Saccharomyces cerevisiae RSC4, Chromatin structure-remodeling complex subunit RSC4 [Q02206]

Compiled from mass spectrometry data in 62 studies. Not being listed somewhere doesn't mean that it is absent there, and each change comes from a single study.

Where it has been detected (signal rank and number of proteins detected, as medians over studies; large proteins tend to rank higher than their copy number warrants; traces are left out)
* cultured cells; no. 1500 of 3500 (50 studies, middle half 1300 to 1800)
* meiotic cells; no. 1700 of 2600 (1 study)
* colonies; no. 1700 of 2500 (1 study)

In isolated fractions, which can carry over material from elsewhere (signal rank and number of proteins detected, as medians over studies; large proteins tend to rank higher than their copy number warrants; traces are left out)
* cultured cells, chromatin; no. 250 of 4300 (2 studies, 160 to 340)
* cultured cells, nucleus; no. 770 of 3400 (2 studies, 620 to 930)

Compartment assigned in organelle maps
* nucleus; yeast cells

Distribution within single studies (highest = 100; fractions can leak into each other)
* fractions of cultured cells: whole 100, crude membranes 81, ER membranes, Rtn1 immunoisolation 53, carbonate-washed membranes 36
* fractions of cultured cells: 3,000 g pellet 100, 1,000 g pellet 97, 6,000 g pellet 87, 24,000 g pellet 70, down to cytosol 7

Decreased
* 46 °C for 30 min vs 25 °C, in soluble fraction of Saccharomyces cerevisiae cultures: quantified only in 25 °C (n=3)
* NatB catalytic subunit (naa20) knockout vs wild type, both in synthetic complete medium at 30 °C, in BY4741 yeast cells: 2.9x (n=4)
* Zeocin vs untreated, in wild-type cells, in chromatin fraction of alpha-factor G1-arrested Saccharomyces cerevisiae cells: 2.9x (n=3)
* ethanol vs glucose as carbon source, wild type, in Saccharomyces cerevisiae cells: 1.5x (n=4)

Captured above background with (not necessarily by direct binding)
* HA-PUB1 WT pull-down vs background control pull-down, in anti-HA pull-downs from Saccharomyces cerevisiae cell lysates: 4.7x (n=5)
* telomeric DNA bait vs control DNA bait pull-down, in pull-downs with DNA baits from soluble protein extracts of wild-type Saccharomyces cerevisiae cells: 2.4x (n=4)
* Sgo1-6His-3Flag pull-down vs untagged control, in affinity purifications of Sgo1-6His-3Flag from Saccharomyces cerevisiae cells arrested in benomyl vs affinity purifications from Saccharomyces cerevisiae cells arrested in benomyl: quantified only in wild-type Sgo1 (n=3)
* Taf2-Flag pull-down vs untagged strain, in anti-FLAG pull-downs from Saccharomyces cerevisiae cells: 3x (n=3)

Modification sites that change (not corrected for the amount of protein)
* S199 phosphorylation (Q02206): starvation vs exponential growth, in Saccharomyces cerevisiae BY4741 cells: 1.8x higher (n=2)
* S413 phosphorylation (Q02206): 8 days of starvation vs exponential growth, both untreated, in Saccharomyces cerevisiae cells grown in SD medium: 3.9x higher (n=3)